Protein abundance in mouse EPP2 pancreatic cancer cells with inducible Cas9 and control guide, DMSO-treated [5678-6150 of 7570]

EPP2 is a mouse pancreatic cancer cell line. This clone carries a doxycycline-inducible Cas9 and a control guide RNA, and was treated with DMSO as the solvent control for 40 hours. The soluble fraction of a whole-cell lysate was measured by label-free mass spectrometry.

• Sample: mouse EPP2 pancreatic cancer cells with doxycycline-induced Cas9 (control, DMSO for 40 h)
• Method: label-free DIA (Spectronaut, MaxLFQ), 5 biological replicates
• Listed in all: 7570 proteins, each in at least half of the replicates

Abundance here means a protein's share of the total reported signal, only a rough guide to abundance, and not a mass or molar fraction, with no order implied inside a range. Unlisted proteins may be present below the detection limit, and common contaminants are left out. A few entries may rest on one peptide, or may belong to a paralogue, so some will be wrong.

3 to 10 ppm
• Abcb8 (Mitochondrial potassium channel ATP-binding subunit)
• Abhd17b (Alpha/beta hydrolase domain-containing protein 17B)
• Abhd5 (1-acylglycerol-3-phosphate O-acyltransferase ABHD5)
• Abhd6 (Monoacylglycerol lipase ABHD6)
• Acad11 (Acyl-CoA dehydrogenase family member 11)
• Acsl1 (Long-chain-fatty-acid--CoA ligase 1)
• Acss2 (Acetyl-coenzyme A synthetase, cytoplasmic)
• Adck1 (AarF domain-containing protein kinase 1)
• Adh7 (All-trans-retinol dehydrogenase [NAD(+)] ADH7)
• Aga (N(4)-(beta-N-acetylglucosaminyl)-L-asparaginase)
• Agap1 (Arf-GAP with GTPase, ANK repeat and PH domain-containing protein 1)
• Aifm2 (Ferroptosis suppressor protein 1)
• Akap11 (A kinase (PRKA) anchor protein 11)
• Akt3 (RAC-gamma serine/threonine-protein kinase)
• Alas1 (5-aminolevulinate synthase, non-specific, mitochondrial)
• Alg3 (Dol-P-Man:Man(5)GlcNAc(2)-PP-Dol alpha-1,3-mannosyltransferase)
• Amdhd1 (Probable imidazolonepropionase)
• Ankrd27 (Ankyrin repeat domain-containing protein 27)
• Ankrd29 (Ankyrin repeat domain 29)
• Ano10 (Anoctamin-10)
• Antxr2 (Anthrax toxin receptor 2)
• Ap4b1 (AP-4 complex subunit beta-1)
• Ap5z1 (AP-5 complex subunit zeta-1)
• Appl2 (DCC-interacting protein 13-beta)
• Aptx (Aprataxin)
• Arf2 (ADP-ribosylation factor 2)
• Arfgef2 (Brefeldin A-inhibited guanine nucleotide-exchange protein 2)
• Arhgef18 (Rho guanine nucleotide exchange factor 18)
• Arl5a (ADP-ribosylation factor-like protein 5A)
• Arl6ip6 (ADP-ribosylation factor-like protein 6-interacting protein 6)
• Armc9 (LisH domain-containing protein ARMC9)
• Armh3 (Armadillo-like helical domain-containing protein 3)
• Arpc1a (Actin-related protein 2/3 complex subunit 1A)
• As3mt (Arsenite methyltransferase)
• Asb3 (Ankyrin repeat and SOCS box protein 3)
• Atg101 (Autophagy-related protein 101)
• Atg2a (Autophagy-related protein 2 homolog A)
• Atg9a (Autophagy-related protein 9A)
• Atp11c (Phospholipid-transporting ATPase 11C)
• Atp6v0a1 (V-type proton ATPase 116 kDa subunit a 1)
• Atp6v0c (V-type proton ATPase 16 kDa proteolipid subunit c)
• Becn1 (Beclin-1)
• Bet1 (BET1 homolog)
• Bmp1 (Bone morphogenetic protein 1)
• Bmp2k (BMP-2-inducible protein kinase)
• Bnc2 (Zinc finger protein basonuclin-2)
• Bnip3l (BCL2/adenovirus E1B 19 kDa protein-interacting protein 3-like)
• Bora (Protein aurora borealis)
• Brd8 (Bromodomain-containing protein 8)
• Brip1 (Fanconi anemia group J protein homolog)
• Btd (Biotinidase)
• C1galt1 (Glycoprotein-N-acetylgalactosamine 3-beta-galactosyltransferase 1)
• Ca5b (Carbonic anhydrase 5B, mitochondrial)
• Cabin1 (Calcineurin binding protein 1)
• Calcrl (Calcitonin gene-related peptide type 1 receptor)
• Capn7 (Calpain-7)
• Cars2 (Probable cysteine--tRNA ligase, mitochondrial)
• Caskin2 (Caskin-2)
• Castor1 (Cytosolic arginine sensor for mTORC1 subunit 1)
• Cblb (E3 ubiquitin-protein ligase CBL-B)
• Ccdc51 (Mitochondrial potassium channel)
• Ccdc77 (Coiled-coil domain-containing protein 77)
• Ccnb3 (G2/mitotic-specific cyclin-B3)
• Ccnd3 (G1/S-specific cyclin-D3)
• Ccnl1 (Cyclin-L1)
• Cd47 (Leukocyte surface antigen CD47)
• Cdc42se2 (CDC42 small effector protein 2)
• Cdk10 (Cyclin-dependent kinase 10)
• Cdx2 (Homeobox protein CDX-2)
• Cebpg (CCAAT/enhancer-binding protein gamma)
• Cenpb (Major centromere autoantigen B)
• Cenpi (Centromere protein I)
• Cep41 (Centrosomal protein of 41 kDa)
• Chchd6 (MICOS complex subunit Mic25)
• Clk2 (Dual specificity protein kinase CLK2)
• Clstn1 (Calsyntenin-1)
• Cnnm4 (Metal transporter CNNM4)
• Cnp (2',3'-cyclic-nucleotide 3'-phosphodiesterase)
• Commd3 (COMM domain-containing protein 3)
• Cop1 (E3 ubiquitin-protein ligase COP1)
• Coq7 (NADPH-dependent 3-demethoxyubiquinone 3-hydroxylase, mitochondrial)
• Coq8b (Atypical kinase COQ8B, mitochondrial)
• Cox17 (Cytochrome c oxidase copper chaperone)
• Cpne2 (Copine-2)
• Cpped1 (Serine/threonine-protein phosphatase CPPED1)
• Crabp2 (Cellular retinoic acid-binding protein 2)
• Creg1 (Protein CREG1)
• Crls1 (Cardiolipin synthase (CMP-forming))
• Ctif (CBP80/20-dependent translation initiation factor)
• Ctnnal1 (Alpha-catulin)
• Cuedc1 (CUE domain-containing protein 1)
• Cutc (Copper homeostasis protein cutC homolog)
• Cxxc5 (CXXC-type zinc finger protein 5)
• Cyb561d2 (Transmembrane reductase CYB561D2)
• Daglb (Diacylglycerol lipase-beta)
• Ddx4 (ATP-dependent RNA helicase DDX4)
• Dedd (Death effector domain-containing protein)
• Dennd5a (DENN domain-containing protein 5A)
• Dgke (Diacylglycerol kinase epsilon)
• Diablo (Diablo IAP-binding mitochondrial protein)
• Dis3l (DIS3-like exonuclease 1)
• Dlx1 (Homeobox protein DLX-1)
• Dmac2l (ATP synthase subunit s, mitochondrial)
• Dmwd (Dystrophia myotonica WD repeat-containing protein)
• Dnttip1 (Deoxynucleotidyltransferase terminal-interacting protein 1)
• Donson (Protein downstream neighbor of Son)
• Dop1b (Protein DOP1B)
• Dph7 (Diphthine methyltransferase)
• Dus4l (tRNA-dihydrouridine(20a/20b) synthase [NAD(P)+]-like)
• Dync2i2 (Cytoplasmic dynein 2 intermediate chain 2)
• Dync2li1 (Cytoplasmic dynein 2 light intermediate chain 1)
• Ech1 (Delta(3,5)-Delta(2,4)-dienoyl-CoA isomerase, mitochondrial)
• Echdc3 (Enoyl-CoA hydratase domain-containing protein 3, mitochondrial)
• Efemp2 (EGF-containing fibulin-like extracellular matrix protein 2)
• Ehbp1 (EH domain-binding protein 1)
• Elac1 (Zinc phosphodiesterase ELAC protein 1)
• Elk3 (ETS domain-containing protein Elk-3)
• Emsy (BRCA2-interacting transcriptional repressor EMSY)
• Eola1 (Protein EOLA1)
• Epc1 (Enhancer of polycomb homolog 1)
• Epdr1 (Mammalian ependymin-related protein 1)
• Ephb4 (Ephrin type-B receptor 4)
• Erich1 (Glutamate rich 1)
• Errfi1 (ERBB receptor feedback inhibitor 1)
• Exd2 (Exonuclease 3'-5' domain-containing protein 2)
• Extl3 (Exostosin-like 3)
• Fam118a (Protein FAM118A)
• Fbxl15 (F-box/LRR-repeat protein 15)
• Fbxl20 (F-box/LRR-repeat protein 20)
• Fbxo42 (F-box only protein 42)
• Fbxo5 (F-box only protein 5)
• Fbxo7 (F-box only protein 7)
• Fgd6 (FYVE, RhoGEF and PH domain-containing protein 6)
• Fhip1b (FHF complex subunit HOOK-interacting protein 1B)
• Fig4 (Polyphosphoinositide phosphatase)
• Flot2 (Flotillin-2)
• Flrt2 (Leucine-rich repeat transmembrane protein FLRT2)
• Foxc1 (Forkhead box protein C1)
• Foxg1 (Forkhead box protein G1)
• Fundc2b (RIKEN cDNA 1700034I23 gene)
• Fv1 (Friend virus susceptibility protein 1)
• Fzr1 (Fizzy-related protein homolog)
• Gabarapl1 (Gamma-aminobutyric acid receptor-associated protein-like 1)
• Gabpb1 (GA-binding protein subunit beta-1)
• Garem1 (GRB2-associated and regulator of MAPK protein)
• Gba1 (Lysosomal acid glucosylceramidase)
• Ggta1 (N-acetyllactosaminide alpha-1,3-galactosyltransferase)
• Gkap1 (G kinase-anchoring protein 1)
• Glce (D-glucuronyl C5-epimerase)
• Glipr2 (Golgi-associated plant pathogenesis-related protein 1)
• Glrx5 (Glutaredoxin-related protein 5, mitochondrial)
• Glul (Glutamine synthetase)
• Gm3839 (Glyceraldehyde-3-phosphate dehydrogenase)
• Gmeb2 (Glucocorticoid modulatory element-binding protein 2)
• Golga1 (Golgin subfamily A member 1)
• Gosr1 (Golgi SNAP receptor complex member 1)
• Gpam (Glycerol-3-phosphate acyltransferase 1, mitochondrial)
• Gpatch1 (G patch domain-containing protein 1)
• Gpatch2 (G patch domain-containing protein 2)
• Gpr108 (Protein GPR108)
• Gprc5a (Retinoic acid-induced protein 3)
• Grip1 (Glutamate receptor-interacting protein 1)
• Gripap1 (GRIP1-associated protein 1)
• Gse1 (Genetic suppressor element 1)
• Gtf3a (Transcription factor IIIA)
• Gtf3c6 (General transcription factor 3C polypeptide 6)
• Gtpbp8 (GTP-binding protein 8)
• Gulp1 (PTB domain-containing engulfment adapter protein 1)
• Gxylt1 (Glucoside xylosyltransferase 1)
• Habp4 (Intracellular hyaluronan-binding protein 4)
• Haspin (Serine/threonine-protein kinase haspin)
• Haus2 (HAUS augmin-like complex subunit 2)
• Hdhd5 (Haloacid dehalogenase-like hydrolase domain-containing 5)
• Hebp1 (Heme-binding protein 1)
• Hmgxb4 (HMG box domain containing 4)
• Homer1 (Homer protein homolog 1)
• Homer3 (Homer protein homolog 3)
• Hsdl2 (Hydroxysteroid dehydrogenase-like protein 2)
• Iba57 (Iron-sulfur cluster assembly factor IBA57, mitochondrial)
• Ifi30 (Gamma-interferon-inducible lysosomal thiol reductase)
• Ift172 (Intraflagellar transport protein 172 homolog)
• Ift46 (Intraflagellar transport protein 46 homolog)
• Ift80 (Intraflagellar transport protein 80 homolog)
• Irf2 (Interferon regulatory factor 2)
• Itgb5 (Integrin beta-5)
• Jade1 (Protein Jade-1)
• Jade3 (Protein Jade-3)
• Jmjd8 (JmjC domain-containing protein 8)
• Kansl1 (KAT8 regulatory NSL complex subunit 1)
• Kcmf1 (E3 ubiquitin-protein ligase KCMF1)
• Kctd9 (BTB/POZ domain-containing protein KCTD9)
• Kdm6a (Lysine-specific demethylase 6A)
• Khnyn (Protein KHNYN)
• Klf13 (Krueppel-like factor 13)
• Klf5 (Krueppel-like factor 5)
• Kmt2b (Histone-lysine N-methyltransferase 2B)
• Lama5 (Laminin subunit alpha-5)
• Lamtor1 (Ragulator complex protein LAMTOR1)
• Loxl2 (Lysyl oxidase homolog 2)
• Lratd2 (LRAT domain containing 1)
• Lrrc42 (Leucine-rich repeat-containing protein 42)
• Lrrc8a (Volume-regulated anion channel subunit LRRC8A)
• Lrrk1 (Leucine-rich repeat serine/threonine-protein kinase 1)
• Lrsam1 (E3 ubiquitin-protein ligase LRSAM1)
• Lsm11 (U7 snRNA-associated Sm-like protein LSm11)
• Lyrm2 (LYR motif-containing protein 2)
• Maco1 (Macoilin)
• Magee1 (Melanoma-associated antigen E1)
• Map2k5 (Dual specificity mitogen-activated protein kinase kinase 5)
• Mapkap1 (Target of rapamycin complex 2 subunit MAPKAP1)
• Mapkapk3 (MAP kinase-activated protein kinase 3)
• Mast3 (Microtubule-associated serine/threonine-protein kinase 3)
• Mcc (Mutated in colorectal cancers)
• Mcm10 (Protein MCM10 homolog)
• Meak7 (MTOR-associated protein MEAK7)
• Mecp2 (Methyl-CpG-binding protein 2)
• Med11 (Mediator of RNA polymerase II transcription subunit 11)
• Med13l (Mediator of RNA polymerase II transcription subunit 13-like)
• Med26 (Mediator of RNA polymerase II transcription subunit 26)
• Med30 (Mediator of RNA polymerase II transcription subunit 30)
• Mettl8 (tRNA N(3)-cytidine methyltransferase METTL8, mitochondrial)
• Mex3d (RNA-binding protein MEX3D)
• Midn (Midnolin)
• Mif4gd (MIF4G domain-containing protein)
• Miga2 (Mitoguardin 2)
• Mllt3 (Protein AF-9)
• Mlxip (MLX-interacting protein)
• Mocs1 (Molybdenum cofactor biosynthesis protein 1)
• Mpc2 (Mitochondrial pyruvate carrier 2)
• Mphosph10 (U3 small nucleolar ribonucleoprotein protein MPP10)
• Mpnd (MPN domain-containing protein)
• Mpp7 (MAGUK p55 subfamily member 7)
• Mrfap1 (MORF4 family-associated protein 1)
• Mroh1 (Maestro heat-like repeat-containing protein family member 1)
• Mrpl48 (Large ribosomal subunit protein mL48)
• Mtch1 (Mitochondrial carrier homolog 1)
• Mterf2 (Transcription termination factor 2, mitochondrial)
• Mtfr1 (Mitochondrial fission regulator 1)
• Mtmr12 (Myotubularin-related protein 12)
• Myh7b (Myosin-7B)
• Naa38 (N-alpha-acetyltransferase 38, NatC auxiliary subunit)
• Naa80 (N-alpha-acetyltransferase 80)
• Naga (Alpha-N-acetylgalactosaminidase)
• Naglu (Alpha-N-acetylglucosaminidase)
• Nagpa (N-acetylglucosamine-1-phosphodiester alpha-N-acetylglucosaminidase)
• Ndufaf4 (NADH dehydrogenase [ubiquinone] 1 alpha subcomplex assembly factor 4)
• Ndufaf6 (NADH dehydrogenase (ubiquinone) complex I, assembly factor 6)
• Nek4 (Serine/threonine-protein kinase Nek4)
• Nek6 (Serine/threonine-protein kinase Nek6)
• Neto2 (Neuropilin and tolloid-like protein 2)
• Nfatc3 (Nuclear factor of activated T-cells, cytoplasmic 3)
• Nhlrc3 (NHL repeat-containing protein 3)
• Nmnat1 (Nicotinamide/nicotinic acid mononucleotide adenylyltransferase 1)
• Noct (Nocturnin)
• Nol7 (U3 small nucleolar RNA-associated protein NOL7)
• Nopchap1 (NOP protein chaperone 1)
• Notch1 (Neurogenic locus notch homolog protein 1)
• Npat (Protein NPAT)
• Nrbf2 (Nuclear receptor-binding factor 2)
• Nrn1 (Neuritin)
• Nrp1 (Neuropilin-1)
• Ntaq1 (Protein N-terminal glutamine amidohydrolase)
• Nthl1 (Endonuclease III-like protein 1)
• Nudt1 (Oxidized purine nucleoside triphosphate hydrolase)
• Ocrl (Inositol polyphosphate 5-phosphatase OCRL)
• Ormdl2 (ORM1-like protein 2)
• Osbpl6 (Oxysterol-binding protein-related protein 6)
• Osbpl7 (Oxysterol-binding protein)
• P3h4 (Endoplasmic reticulum protein SC65)
• Paat (ATPase PAAT)
• Pacsin3 (Protein kinase C and casein kinase II substrate protein 3)
• Pafah2 (Platelet-activating factor acetylhydrolase 2, cytoplasmic)
• Pcbd2 (Pterin-4-alpha-carbinolamine dehydratase 2)
• Pcgf5 (Polycomb group RING finger protein 5)
• Pcgf6 (Polycomb group RING finger protein 6)
• Pcmtd1 (Protein-L-isoaspartate O-methyltransferase domain-containing protein 1)
• Pde4d (3',5'-cyclic-AMP phosphodiesterase 4D)
• Pex10 (Peroxisome biogenesis factor 10)
• Pex13 (Peroxisomal membrane protein PEX13)
• Pex19 (Peroxisomal biogenesis factor 19)
• Pex6 (Peroxisomal ATPase PEX6)
• Pgm2l1 (Glucose 1,6-bisphosphate synthase)
• Phaf1 (Phagosome assembly factor 1)
• Phkb (Phosphorylase b kinase regulatory subunit beta)
• Phlpp1 (PH domain leucine-rich repeat-containing protein phosphatase 1)
• Pkd2 (Polycystin-2)
• Pkp2 (Plakophilin-2)
• Plau (Urokinase-type plasminogen activator)
• Plbd2 (Putative phospholipase B-like 2)
• Pmm1 (Phosphomannomutase 1)
• Pms2 (Mismatch repair endonuclease PMS2)
• Pnpla2 (Patatin-like phospholipase domain-containing protein 2)
• Polr2m (DNA-directed RNA polymerase II subunit GRINL1A)
• Pomgnt1 (Protein O-linked-mannose beta-1,2-N-acetylglucosaminyltransferase 1)
• Pomk (Protein O-mannose kinase)
• Pomt1 (Protein O-mannosyl-transferase 1)
• Pot1 (Protection of telomeres protein 1)
• Ppp1r11 (E3 ubiquitin-protein ligase PPP1R11)
• Pptc7 (Protein phosphatase PTC7 homolog)
• Prdm2 (PR domain containing 2, with ZNF domain)
• Prodh (Proline dehydrogenase 1, mitochondrial)
• Proser2 (Proline and serine-rich protein 2)
• Prr14 (Proline-rich protein 14)
• Prxl2c (Peroxiredoxin-like 2C)
• Psmb10 (Proteasome subunit beta type-10)
• Ptk2b (Protein-tyrosine kinase 2-beta)
• Ptrh1 (Probable peptidyl-tRNA hydrolase)
• Pyroxd1 (Pyridine nucleotide-disulfide oxidoreductase domain-containing protein 1)
• Q3TTL0 (Uncharacterized protein C3orf38 homolog)
• Q9CQ90 (Uncharacterized protein C9orf85 homolog)
• R3hdm4 (R3H domain-containing protein 4)
• Rab3b (Ras-related protein Rab-3B)
• Rab40c (Ras-related protein Rab-40C)
• Rab8b (Ras-related protein Rab-8B)
• Rbis (Ribosomal biogenesis factor)
• Rbm47 (RNA-binding protein 47)
• Rbmx2 (RNA-binding motif protein, X-linked 2)
• Rcbtb1 (RCC1 and BTB domain-containing protein 1)
• Rcor3 (REST corepressor 3)
• Rdh10 (Retinol dehydrogenase 10)
• REFSEQ:XP_585019 (taurus) similar to afamin)
• Relb (Transcription factor RelB)
• Repin1 (DNA-binding protein REPIN1)
• Resf1 (Retroelement silencing factor 1)
• Retreg2 (Reticulophagy regulator 2)
• Rfx3 (Transcription factor RFX3)
• Rimoc1 (RAB7A-interacting MON1-CCZ1 complex subunit 1)
• Ripk2 (Receptor-interacting serine/threonine-protein kinase 2)
• Rmc1 (Regulator of MON1-CCZ1 complex)
• Rmi2 (RecQ-mediated genome instability protein 2)
• Rnd3 (Rho-related GTP-binding protein RhoE)
• Rnf113a2 (Ring finger protein 113A2)
• Rnf216 (E3 ubiquitin-protein ligase RNF216)
• Rps6ka5 (Ribosomal protein S6 kinase alpha-5)
• Rpusd3 (Mitochondrial mRNA pseudouridine synthase Rpusd3)
• Rsbn1l (Round spermatid basic protein 1-like)
• Rwdd2b (RWD domain-containing protein 2B)
• S100a1 (Protein S100-A1)
• Sap30l (Histone deacetylase complex subunit SAP30L)
• Sav1 (Protein salvador homolog 1)
• Saysd1 (SAYSvFN domain-containing protein 1)
• Scamp1 (Secretory carrier-associated membrane protein 1)
• Scamp2 (Secretory carrier-associated membrane protein 2)
• Scly (Selenocysteine lyase)
• Sdhaf1 (Succinate dehydrogenase assembly factor 1, mitochondrial)
• Sec22a (Vesicle-trafficking protein SEC22a)
• Selenoh (Selenoprotein H)
• Serhl (Serine hydrolase-like protein)
• Sf3b5 (Splicing factor 3B subunit 5)
• Sfxn2 (Sideroflexin-2)
• Sgo1 (Shugoshin 1)
• Sh2b3 (SH2B adapter protein 3)
• Shprh (E3 ubiquitin-protein ligase SHPRH)
• Simc1 (SUMO-interacting motif-containing protein 1)
• Sirt5 (NAD-dependent protein deacylase sirtuin-5, mitochondrial)
• Six4 (Homeobox protein SIX4)
• Ski (Ski oncogene)
• Skt (Sickle tail protein)
• Slc12a7 (Solute carrier family 12 member 7)
• Slc27a1 (Long-chain fatty acid transport protein 1)
• Slc30a4 (Probable proton-coupled zinc antiporter SLC30A4)
• Slc30a6 (Zinc transporter 6)
• Slc30a9 (Proton-coupled zinc antiporter SLC30A9, mitochondrial)
• Slc33a1 (Acetyl-coenzyme A transporter 1)
• Slc35a1 (CMP-sialic acid transporter)
• Slc38a7 (Sodium-coupled neutral amino acid transporter 7)
• Slc39a11 (Zinc transporter ZIP11)
• Slc44a2 (Choline transporter-like protein 2)
• Slc6a9 (Sodium- and chloride-dependent glycine transporter 1)
• Slit2 (Slit homolog 2 protein)
• Smarca2 (SWI/SNF-related matrix-associated actin-dependent regulator of chromatin subfamily A member 2)
• Smcr8 (Guanine nucleotide exchange protein SMCR8)
• Smdt1 (Essential MCU regulator, mitochondrial)
• Spp1 (Osteopontin)
• Spred1 (Sprouty-related, EVH1 domain-containing protein 1)
• Spry2 (Protein sprouty homolog 2)
• Stard13 (StAR-related lipid transfer protein 13)
• Stard3nl (STARD3 N-terminal-like protein)
• Stard5 (StAR-related lipid transfer protein 5)
• Stat5b (Signal transducer and activator of transcription 5B)
• Stau2 (Double-stranded RNA-binding protein Staufen homolog 2)
• Stim1 (Stromal interaction molecule 1)
• Stk11 (Serine/threonine-protein kinase STK11)
• Stk25 (Serine/threonine-protein kinase 25)
• Stk35 (Serine/threonine-protein kinase 35)
• Strada (STE20-related kinase adapter protein alpha)
• Syap1 (Synapse-associated protein 1)
• Syt7 (Synaptotagmin-7)
• Tacc1 (Transforming acidic coiled-coil-containing protein 1)
• Taok2 (Serine/threonine-protein kinase TAO2)
• Tapt1 (Transmembrane anterior posterior transformation protein 1)
• Terf2 (Telomeric repeat-binding factor 2)
• Ticrr (Treslin)
• Timp1 (Metalloproteinase inhibitor 1)
• Timp2 (Metalloproteinase inhibitor 2)
• Timp3 (Metalloproteinase inhibitor 3)
• Tmem164 (Transmembrane protein 164)
• Tmem222 (Transmembrane protein 222)
• Tmem39b (Transmembrane protein 39B)
• Tmem59 (Transmembrane protein 59)
• Tmem63a (Mechanosensitive cation channel TMEM63A)
• Tmem9b (Transmembrane protein 9B)
• Tmppe (Transmembrane protein with metallophosphoesterase domain)
• Togaram1 (TOG array regulator of axonemal microtubules protein 1)
• Tollip (Toll-interacting protein)
• Tom1 (Target of Myb1 membrane trafficking protein)
• Tomm40 (Mitochondrial import receptor subunit TOM40 homolog)
• Top3a (DNA topoisomerase 3-alpha)
• Tor4a (Torsin-4A)
• Tpcn1 (Two pore calcium channel protein 1)
• Traf3ip1 (TRAF3-interacting protein 1)
• Traf3ip2 (E3 ubiquitin ligase TRAF3IP2)
• Traf5 (TNF receptor-associated factor 5)
• Trappc6a (Trafficking protein particle complex subunit 6A)
• Trappc9 (Trafficking protein particle complex subunit 9)
• Trerf1 (Transcriptional-regulating factor 1)
• Tstd2 (Thiosulfate sulfurtransferase/rhodanese-like domain-containing protein 2)
• Ttc19 (Tetratricopeptide repeat protein 19, mitochondrial)
• Tubb1 (Tubulin beta-1 chain)
• Tube1 (Tubulin epsilon chain)
• Tusc1 (Tumor suppressor candidate gene 1 protein homolog)
• Uaca (Uveal autoantigen with coiled-coil domains and ankyrin repeats)
• Ubap1 (Ubiquitin-associated protein 1)
• Ubash3b (Ubiquitin-associated and SH3 domain-containing protein B)
• Ube2dnl1 (Ubiquitin-conjugating enzyme E2D N-terminal like 1)
• Ube2e3 (Ubiquitin-conjugating enzyme E2 E3)
• Ube2j2 (Ubiquitin-conjugating enzyme E2 J2)
• Ube3b (Ubiquitin-protein ligase E3B)
• Uggt2 (UDP-glucose glycoprotein glucosyltransferase 2)
• Ugt1a6 (UDP-glucuronosyltransferase 1A6)
• Unc119 (Protein unc-119 homolog A)
• Unc5b (Netrin receptor UNC5B)
• Upf3a (UPF3 regulator of nonsense transcripts homolog A (Yeast))
• Uqcc3 (Ubiquinol-cytochrome-c reductase complex assembly factor 3)
• Uqcc5 (Ubiquinol-cytochrome c reductase complex assembly factor 5)
• Uros (Uroporphyrinogen-III synthase)
• Usp1 (Ubiquitin carboxyl-terminal hydrolase 1)
• Usp11 (Ubiquitin carboxyl-terminal hydrolase 11)
• Usp12 (Ubiquitin carboxyl-terminal hydrolase 12)
• Usp22 (Ubiquitin carboxyl-terminal hydrolase 22)
• Usp30 (Ubiquitin carboxyl-terminal hydrolase 30)
• Usp45 (Ubiquitin carboxyl-terminal hydrolase 45)
• Usp46 (Ubiquitin carboxyl-terminal hydrolase 46)
• Vav2 (Guanine nucleotide exchange factor VAV2)
• Vnn1 (Pantetheinase)
• Vps37c (Vacuolar protein sorting-associated protein 37C)
• Vti1a (Vesicle transport through interaction with t-SNAREs homolog 1A)
• Washc3 (WASH complex subunit 3)
• Wdr20 (WD repeat-containing protein 20)
• Wdr44 (WD repeat-containing protein 44)
• Wdr7 (WD repeat-containing protein 7)
• Wdr76 (WD repeat-containing protein 76)
• Yaf2 (YY1-associated factor 2)
• Yap1 (Transcriptional coactivator YAP1)
• Yes1 (Tyrosine-protein kinase Yes)
• Zbtb21 (Zinc finger and BTB domain containing 21)
• Zbtb33 (Transcriptional regulator Kaiso)
• Zc3h8 (Zinc finger CCCH domain-containing protein 8)
• Zcchc24 (Zinc finger CCHC domain-containing protein 24)
• Zcrb1 (Zinc finger CCHC-type and RNA-binding motif-containing protein 1)
• Zdhhc17 (Palmitoyltransferase ZDHHC17)
• Zdhhc21 (Palmitoyltransferase ZDHHC21)
• Zer1 (Protein zer-1 homolog)
• Zfand3 (AN1-type zinc finger protein 3)
• Zfp384 (Zinc finger protein 384)
• Zfp57 (Zinc finger protein 57)
• Zkscan1 (Zinc finger protein with KRAB and SCAN domains 1)
• Zmat2 (Zinc finger matrin-type protein 2)
• Zmym3 (Zinc finger MYM-type protein 3)
• Znf280d (Zinc finger protein 280D)
• Znf511 (Zinc finger protein 511)
• Znf668 (Zinc finger protein 668)
• Znf800 (Zinc finger protein 800)